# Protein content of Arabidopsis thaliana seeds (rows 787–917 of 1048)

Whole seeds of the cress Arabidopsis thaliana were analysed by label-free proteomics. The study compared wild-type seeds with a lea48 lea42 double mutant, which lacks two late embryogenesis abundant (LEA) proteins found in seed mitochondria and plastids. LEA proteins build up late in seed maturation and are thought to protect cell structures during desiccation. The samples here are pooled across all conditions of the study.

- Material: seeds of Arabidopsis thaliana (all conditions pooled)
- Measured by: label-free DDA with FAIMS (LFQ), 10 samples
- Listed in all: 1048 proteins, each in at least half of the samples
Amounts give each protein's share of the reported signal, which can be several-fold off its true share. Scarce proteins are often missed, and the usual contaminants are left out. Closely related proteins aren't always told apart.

{"rank": 787, "gene name": "At3g08943", "description": "ARM repeat superfamily protein", "abundance (ppm)": 27, "detected in": "8/10"}
{"rank": 788, "gene name": "SKP1A", "description": "SKP1-like protein 1A", "abundance (ppm)": 27, "detected in": "8/10"}
{"rank": 789, "gene name": "At4g10320", "description": "Isoleucine--tRNA ligase, cytoplasmic", "abundance (ppm)": 27, "detected in": "9/10"}
{"rank": 790, "gene name": "GLO3/GLO4", "description": "Peroxisomal (S)-2-hydroxyacid oxidase GLO3", "abundance (ppm)": 27, "detected in": "8/10"}
{"rank": 791, "gene name": "RPL28A", "description": "Large ribosomal subunit protein eL28z", "abundance (ppm)": 26, "detected in": "8/10"}
{"rank": 792, "gene name": "At5g14450", "description": "GDSL esterase/lipase At5g14450", "abundance (ppm)": 26, "detected in": "9/10"}
{"rank": 793, "gene name": "LHCB1.3/LHCB2.4/LHCB2.1/…", "description": "Chlorophyll a-b binding protein 1, chloroplastic", "abundance (ppm)": 26, "detected in": "9/10"}
{"rank": 794, "gene name": "At1g19130", "description": "RmlC-like jelly roll fold protein", "abundance (ppm)": 26, "detected in": "8/10"}
{"rank": 795, "gene name": "ASNAP2", "description": "Alpha-soluble NSF attachment protein 2", "abundance (ppm)": 26, "detected in": "9/10"}
{"rank": 796, "gene name": "At3g15290", "description": "(thale cress) hypothetical protein", "abundance (ppm)": 26, "detected in": "9/10"}
{"rank": 797, "gene name": "ASE2", "description": "Amidophosphoribosyltransferase 2, chloroplastic", "abundance (ppm)": 26, "detected in": "10/10"}
{"rank": 798, "gene name": "PAP13", "description": "Probable plastid-lipid-associated protein 13, chloroplastic", "abundance (ppm)": 26, "detected in": "8/10"}
{"rank": 799, "gene name": "FTSH8/FTSH2", "description": "ATP-dependent zinc metalloprotease FTSH 8, chloroplastic", "abundance (ppm)": 26, "detected in": "8/10"}
{"rank": 800, "gene name": "AT2G45510.1", "description": "cytochrome P450, family 704, subfamily A, polypeptide 2", "abundance (ppm)": 26, "detected in": "9/10"}
{"rank": 801, "gene name": "RCCR", "description": "Red chlorophyll catabolite reductase, chloroplastic", "abundance (ppm)": 26, "detected in": "8/10"}
{"rank": 802, "gene name": "AT5G60160.1", "description": "M18 aspartyl aminopeptidase2", "abundance (ppm)": 25, "detected in": "8/10"}
{"rank": 803, "gene name": "At4g27700", "description": "Rhodanese-like domain-containing protein 14, chloroplastic", "abundance (ppm)": 25, "detected in": "6/10"}
{"rank": 804, "gene name": "At4g34450", "description": "Coatomer subunit gamma", "abundance (ppm)": 25, "detected in": "9/10"}
{"rank": 805, "gene name": "At1g47710", "description": "Serpin-ZX", "abundance (ppm)": 25, "detected in": "10/10"}
{"rank": 806, "gene name": "At3g02200", "description": "Eukaryotic translation initiation factor 3 subunit M", "abundance (ppm)": 25, "detected in": "10/10"}
{"rank": 807, "gene name": "AIG2B/AIG2A", "description": "Protein AIG2 B", "abundance (ppm)": 25, "detected in": "9/10"}
{"rank": 808, "gene name": "rps3", "description": "Small ribosomal subunit protein uS3c", "abundance (ppm)": 25, "detected in": "7/10"}
{"rank": 809, "gene name": "PUX5", "description": "Plant UBX domain-containing protein 5", "abundance (ppm)": 25, "detected in": "5/10"}
{"rank": 810, "gene name": "At5g13560", "description": "At5g13560", "abundance (ppm)": 25, "detected in": "10/10"}
{"rank": 811, "gene name": "NDPK2", "description": "Nucleoside diphosphate kinase II, chloroplastic", "abundance (ppm)": 25, "detected in": "7/10"}
{"rank": 812, "gene name": "At4g31860", "description": "Probable protein phosphatase 2C 60", "abundance (ppm)": 25, "detected in": "9/10"}
{"rank": 813, "gene name": "CP29B/CP29A", "description": "RNA-binding protein CP29B, chloroplastic", "abundance (ppm)": 24, "detected in": "9/10"}
{"rank": 814, "gene name": "HNL", "description": "Alpha-hydroxynitrile lyase", "abundance (ppm)": 24, "detected in": "9/10"}
{"rank": 815, "gene name": "At5g12950", "description": "Proline-tRNA ligase (DUF1680)", "abundance (ppm)": 24, "detected in": "10/10"}
{"rank": 816, "gene name": "CYP19-3", "description": "Peptidyl-prolyl cis-trans isomerase CYP19-3", "abundance (ppm)": 24, "detected in": "8/10"}
{"rank": 817, "gene name": "AMY1", "description": "Alpha-amylase 1", "abundance (ppm)": 24, "detected in": "8/10"}
{"rank": 818, "gene name": "At1g18270", "description": "Ketose-bisphosphate aldolase class-II family protein", "abundance (ppm)": 24, "detected in": "10/10"}
{"rank": 819, "gene name": "HSP70-15", "description": "Heat shock 70 kDa protein 15", "abundance (ppm)": 24, "detected in": "7/10"}
{"rank": 820, "gene name": "VHA-C", "description": "V-type proton ATPase subunit C", "abundance (ppm)": 24, "detected in": "9/10"}
{"rank": 821, "gene name": "PDIL1-6", "description": "Protein disulfide isomerase-like 1-6", "abundance (ppm)": 24, "detected in": "7/10"}
{"rank": 822, "gene name": "At1g01170", "description": "component *(Cox-X2) of cytochrome c oxidase complex", "abundance (ppm)": 23, "detected in": "8/10"}
{"rank": 823, "gene name": "ATPD", "description": "ATP synthase subunit delta, chloroplastic", "abundance (ppm)": 23, "detected in": "7/10"}
{"rank": 824, "gene name": "At5g19140", "description": "(thale cress) hypothetical protein", "abundance (ppm)": 23, "detected in": "6/10"}
{"rank": 825, "gene name": "At3g20820", "description": "not classified", "abundance (ppm)": 23, "detected in": "8/10"}
{"rank": 826, "gene name": "CCD1", "description": "Carotenoid 9,10(9',10')-cleavage dioxygenase 1", "abundance (ppm)": 23, "detected in": "7/10"}
{"rank": 827, "gene name": "AT5G26780.4_neo1mitochondrialserinehydro", "description": "AT5G26780.4_neo1 mitochondrial serine hydroxymethyltransferase *(SHMT1/2) & serine hydroxymethyltransferase & EC_2.1 transferase transferring one-carbon group", "abundance (ppm)": 23, "detected in": "9/10"}
{"rank": 828, "gene name": "At1g62020/At2g21390", "description": "Coatomer subunit alpha-1", "abundance (ppm)": 23, "detected in": "10/10"}
{"rank": 829, "gene name": "At1g30630", "description": "Coatomer subunit epsilon-1", "abundance (ppm)": 23, "detected in": "9/10"}
{"rank": 830, "gene name": "At4g36210", "description": "Transmembrane/coiled-coil protein (DUF726)", "abundance (ppm)": 23, "detected in": "8/10"}
{"rank": 831, "gene name": "At2g25970", "description": "K Homology domain-containing protein", "abundance (ppm)": 23, "detected in": "10/10"}
{"rank": 832, "gene name": "YMF19", "description": "ATP synthase protein YMF19", "abundance (ppm)": 23, "detected in": "7/10"}
{"rank": 833, "gene name": "CBR1", "description": "NADH--cytochrome b5 reductase 1", "abundance (ppm)": 23, "detected in": "7/10"}
{"rank": 834, "gene name": "HSP90-5", "description": "Heat shock protein 90-5, chloroplastic", "abundance (ppm)": 23, "detected in": "10/10"}
{"rank": 835, "gene name": "PDIL2-3", "description": "Protein disulfide-isomerase 2-3", "abundance (ppm)": 23, "detected in": "8/10"}
{"rank": 836, "gene name": "MCCA", "description": "Methylcrotonoyl-CoA carboxylase subunit alpha, mitochondrial", "abundance (ppm)": 23, "detected in": "8/10"}
{"rank": 837, "gene name": "At4g29680", "description": "Alkaline-phosphatase-like family protein", "abundance (ppm)": 23, "detected in": "9/10"}
{"rank": 838, "gene name": "HISN1B", "description": "ATP phosphoribosyltransferase 2, chloroplastic", "abundance (ppm)": 22, "detected in": "10/10"}
{"rank": 839, "gene name": "PPC2", "description": "Phosphoenolpyruvate carboxylase 2", "abundance (ppm)": 22, "detected in": "8/10"}
{"rank": 840, "gene name": "RCA", "description": "Ribulose bisphosphate carboxylase/oxygenase activase, chloroplastic", "abundance (ppm)": 22, "detected in": "9/10"}
{"rank": 841, "gene name": "STL2P", "description": "SEC12-like protein 2", "abundance (ppm)": 22, "detected in": "6/10"}
{"rank": 842, "gene name": "psbC", "description": "Photosystem II CP43 reaction center protein", "abundance (ppm)": 22, "detected in": "5/10"}
{"rank": 843, "gene name": "EIF4B2", "description": "Eukaryotic translation initiation factor 4B2", "abundance (ppm)": 22, "detected in": "9/10"}
{"rank": 844, "gene name": "At4g13200", "description": "Uncharacterized protein At4g13200, chloroplastic", "abundance (ppm)": 22, "detected in": "8/10"}
{"rank": 845, "gene name": "NRS/ER", "description": "Bifunctional dTDP-4-dehydrorhamnose 3,5-epimerase/dTDP-4-dehydrorhamnose reductase", "abundance (ppm)": 22, "detected in": "6/10"}
{"rank": 846, "gene name": "STR9", "description": "Rhodanese-like domain-containing protein 9, chloroplastic", "abundance (ppm)": 22, "detected in": "10/10"}
{"rank": 847, "gene name": "At2g33210", "description": "Chaperonin CPN60-like 1, mitochondrial", "abundance (ppm)": 22, "detected in": "5/10"}
{"rank": 848, "gene name": "MRSA2", "description": "Peptide methionine sulfoxide reductase A2", "abundance (ppm)": 21, "detected in": "9/10"}
{"rank": 849, "gene name": "RABF1/RABF2B/RABF2A", "description": "Ras-related protein RABF1", "abundance (ppm)": 21, "detected in": "5/10"}
{"rank": 850, "gene name": "APT1", "description": "Adenine phosphoribosyltransferase 1, chloroplastic", "abundance (ppm)": 21, "detected in": "7/10"}
{"rank": 851, "gene name": "UCH3", "description": "Ubiquitin carboxyl-terminal hydrolase 3", "abundance (ppm)": 21, "detected in": "8/10"}
{"rank": 852, "gene name": "WLIM1", "description": "LIM domain-containing protein WLIM1", "abundance (ppm)": 21, "detected in": "8/10"}
{"rank": 853, "gene name": "RH38", "description": "DEAD-box ATP-dependent RNA helicase 38", "abundance (ppm)": 21, "detected in": "8/10"}
{"rank": 854, "gene name": "CLPR3", "description": "ATP-dependent Clp protease proteolytic subunit-related protein 3, chloroplastic", "abundance (ppm)": 21, "detected in": "8/10"}
{"rank": 855, "gene name": "RGP1", "description": "UDP-arabinopyranose mutase 1", "abundance (ppm)": 21, "detected in": "5/10"}
{"rank": 856, "gene name": "MSI4", "description": "WD-40 repeat-containing protein MSI4", "abundance (ppm)": 21, "detected in": "9/10"}
{"rank": 857, "gene name": "At1g11360", "description": "UspA domain-containing protein", "abundance (ppm)": 21, "detected in": "7/10"}
{"rank": 858, "gene name": "DDB1A", "description": "DNA damage-binding protein 1a", "abundance (ppm)": 20, "detected in": "10/10"}
{"rank": 859, "gene name": "RPL10AB/RPL10AA/RPL10AC", "description": "Large ribosomal subunit protein uL1y", "abundance (ppm)": 20, "detected in": "5/10"}
{"rank": 860, "gene name": "IMDH3/IMDH1", "description": "3-isopropylmalate dehydrogenase 3, chloroplastic", "abundance (ppm)": 20, "detected in": "10/10"}
{"rank": 861, "gene name": "CLPR2", "description": "ATP-dependent Clp protease proteolytic subunit-related protein 2, chloroplastic", "abundance (ppm)": 20, "detected in": "10/10"}
{"rank": 862, "gene name": "PVA12", "description": "Vesicle-associated protein 1-2", "abundance (ppm)": 20, "detected in": "9/10"}
{"rank": 863, "gene name": "MBS2", "description": "Protein METHYLENE BLUE SENSITIVITY 2", "abundance (ppm)": 20, "detected in": "8/10"}
{"rank": 864, "gene name": "AT4G27585", "description": "stomatin-like protein 2", "abundance (ppm)": 20, "detected in": "9/10"}
{"rank": 865, "gene name": "CLPP4", "description": "ATP-dependent Clp protease proteolytic subunit 4, chloroplastic", "abundance (ppm)": 20, "detected in": "7/10"}
{"rank": 866, "gene name": "AT1G19140.1", "description": "", "abundance (ppm)": 20, "detected in": "7/10"}
{"rank": 867, "gene name": "CYP84A1", "description": "Cytochrome P450 84A1", "abundance (ppm)": 20, "detected in": "5/10"}
{"rank": 868, "gene name": "At3g17770", "description": "At3g17770", "abundance (ppm)": 20, "detected in": "10/10"}
{"rank": 869, "gene name": "PAA2", "description": "Proteasome subunit alpha type-6-B", "abundance (ppm)": 20, "detected in": "7/10"}
{"rank": 870, "gene name": "At1g01800", "description": "NAD(P)-binding Rossmann-fold superfamily protein", "abundance (ppm)": 19, "detected in": "10/10"}
{"rank": 871, "gene name": "AGO4", "description": "Protein argonaute 4", "abundance (ppm)": 19, "detected in": "9/10"}
{"rank": 872, "gene name": "At1g27530", "description": "Ubiquitin-fold modifier-conjugating enzyme 1", "abundance (ppm)": 19, "detected in": "8/10"}
{"rank": 873, "gene name": "GRXC4", "description": "Glutaredoxin-C4", "abundance (ppm)": 19, "detected in": "5/10"}
{"rank": 874, "gene name": "G6PD6", "description": "Glucose-6-phosphate 1-dehydrogenase 6, cytoplasmic", "abundance (ppm)": 19, "detected in": "9/10"}
{"rank": 875, "gene name": "AT5G36210.1", "description": "not classified", "abundance (ppm)": 19, "detected in": "8/10"}
{"rank": 876, "gene name": "At5g03820/At5g03810", "description": "GDSL esterase/lipase At5g03820", "abundance (ppm)": 19, "detected in": "8/10"}
{"rank": 877, "gene name": "ENODL15", "description": "Early nodulin-like protein 15", "abundance (ppm)": 19, "detected in": "7/10"}
{"rank": 878, "gene name": "FIB2/FIB1", "description": "rRNA 2'-O-methyltransferase fibrillarin 2", "abundance (ppm)": 19, "detected in": "6/10"}
{"rank": 879, "gene name": "At1g16210", "description": "Coiled-coil domain-containing protein", "abundance (ppm)": 19, "detected in": "9/10"}
{"rank": 880, "gene name": "HOP3", "description": "Hsp70-Hsp90 organizing protein 3", "abundance (ppm)": 19, "detected in": "9/10"}
{"rank": 881, "gene name": "PBG1", "description": "Proteasome subunit beta type-4", "abundance (ppm)": 19, "detected in": "7/10"}
{"rank": 882, "gene name": "RAD23D", "description": "Ubiquitin receptor RAD23d", "abundance (ppm)": 19, "detected in": "6/10"}
{"rank": 883, "gene name": "UBA1", "description": "Ubiquitin-activating enzyme E1 1", "abundance (ppm)": 18, "detected in": "10/10"}
{"rank": 884, "gene name": "SBT1.8", "description": "Subtilisin-like protease SBT1.8", "abundance (ppm)": 18, "detected in": "7/10"}
{"rank": 885, "gene name": "AT3G62530", "description": "AT3G62530.1_neo1 EC_1.14 oxidoreductase acting on paired donor with incorporation or reduction of molecular oxygen & deoxyhypusine hydroxylase", "abundance (ppm)": 18, "detected in": "10/10"}
{"rank": 886, "gene name": "At3g16190", "description": "Probable inactive nicotinamidase At3g16190", "abundance (ppm)": 18, "detected in": "6/10"}
{"rank": 887, "gene name": "NBP35", "description": "Cytosolic Fe-S cluster assembly factor NBP35", "abundance (ppm)": 18, "detected in": "7/10"}
{"rank": 888, "gene name": "At2g19940", "description": "Probable N-acetyl-gamma-glutamyl-phosphate reductase, chloroplastic", "abundance (ppm)": 18, "detected in": "8/10"}
{"rank": 889, "gene name": "HSP23.6", "description": "23.6 kDa heat shock protein, mitochondrial", "abundance (ppm)": 18, "detected in": "7/10"}
{"rank": 890, "gene name": "At2g24580", "description": "Probable sarcosine oxidase", "abundance (ppm)": 18, "detected in": "7/10"}
{"rank": 891, "gene name": "CRT2", "description": "Calreticulin-2", "abundance (ppm)": 18, "detected in": "7/10"}
{"rank": 892, "gene name": "At5g47030", "description": "ATP synthase subunit delta', mitochondrial", "abundance (ppm)": 17, "detected in": "10/10"}
{"rank": 893, "gene name": "CAD4", "description": "Cinnamyl alcohol dehydrogenase 4", "abundance (ppm)": 17, "detected in": "6/10"}
{"rank": 894, "gene name": "PHB3/PHB4/PHB5", "description": "Prohibitin-3, mitochondrial", "abundance (ppm)": 17, "detected in": "6/10"}
{"rank": 895, "gene name": "RTNLB3", "description": "Reticulon-like protein B3", "abundance (ppm)": 17, "detected in": "7/10"}
{"rank": 896, "gene name": "OEP61", "description": "Outer envelope protein 61", "abundance (ppm)": 17, "detected in": "10/10"}
{"rank": 897, "gene name": "PREP1", "description": "Presequence protease 1, chloroplastic/mitochondrial", "abundance (ppm)": 17, "detected in": "8/10"}
{"rank": 898, "gene name": "UBP14", "description": "Ubiquitin carboxyl-terminal hydrolase 14", "abundance (ppm)": 17, "detected in": "6/10"}
{"rank": 899, "gene name": "AT2G32090.1", "description": "Glyoxalase I-Like", "abundance (ppm)": 17, "detected in": "6/10"}
{"rank": 900, "gene name": "At1g49740", "description": "(thale cress) hypothetical protein", "abundance (ppm)": 17, "detected in": "9/10"}
{"rank": 901, "gene name": "RBCS-1B", "description": "Ribulose bisphosphate carboxylase small subunit 1B, chloroplastic", "abundance (ppm)": 17, "detected in": "10/10"}
{"rank": 902, "gene name": "PTEN2A", "description": "Phosphatidylinositol 3,4,5-trisphosphate 3-phosphatase and protein-tyrosine-phosphatase PTEN2A", "abundance (ppm)": 17, "detected in": "10/10"}
{"rank": 903, "gene name": "TAAC", "description": "Thylakoid ADP,ATP carrier protein, chloroplastic", "abundance (ppm)": 17, "detected in": "6/10"}
{"rank": 904, "gene name": "PAT", "description": "Bifunctional aspartate aminotransferase and glutamate/aspartate-prephenate aminotransferase", "abundance (ppm)": 17, "detected in": "7/10"}
{"rank": 905, "gene name": "FAH", "description": "Fumarylacetoacetase", "abundance (ppm)": 17, "detected in": "7/10"}
{"rank": 906, "gene name": "RPN2", "description": "Dolichyl-diphosphooligosaccharide--protein glycosyltransferase subunit 2", "abundance (ppm)": 17, "detected in": "10/10"}
{"rank": 907, "gene name": "SEC23F", "description": "Protein transport protein SEC23 F", "abundance (ppm)": 17, "detected in": "7/10"}
{"rank": 908, "gene name": "AGO1", "description": "Protein argonaute 1", "abundance (ppm)": 17, "detected in": "10/10"}
{"rank": 909, "gene name": "PKP2/PKP3", "description": "Plastidial pyruvate kinase 2", "abundance (ppm)": 17, "detected in": "6/10"}
{"rank": 910, "gene name": "SSU1", "description": "3-isopropylmalate dehydratase small subunit 1", "abundance (ppm)": 17, "detected in": "9/10"}
{"rank": 911, "gene name": "UGGT", "description": "UDP-glucose:glycoprotein glucosyltransferase", "abundance (ppm)": 17, "detected in": "9/10"}
{"rank": 912, "gene name": "STR4", "description": "Rhodanese-like domain-containing protein 4, chloroplastic", "abundance (ppm)": 17, "detected in": "6/10"}
{"rank": 913, "gene name": "HISN4", "description": "Imidazole glycerol phosphate synthase hisHF, chloroplastic", "abundance (ppm)": 16, "detected in": "8/10"}
{"rank": 914, "gene name": "FAX3", "description": "Protein FATTY ACID EXPORT 3, chloroplastic", "abundance (ppm)": 16, "detected in": "9/10"}
{"rank": 915, "gene name": "AT3G61040.1_neo1EC", "description": "AT3G61040.1_neo1 EC_1.14 oxidoreductase acting on paired donor with incorporation or reduction of molecular oxygen", "abundance (ppm)": 16, "detected in": "9/10"}
{"rank": 916, "gene name": "CDC48D", "description": "Cell division control protein 48 homolog D", "abundance (ppm)": 16, "detected in": "8/10"}
{"rank": 917, "gene name": "PSAT1", "description": "Phosphoserine aminotransferase 1, chloroplastic", "abundance (ppm)": 15, "detected in": "7/10"}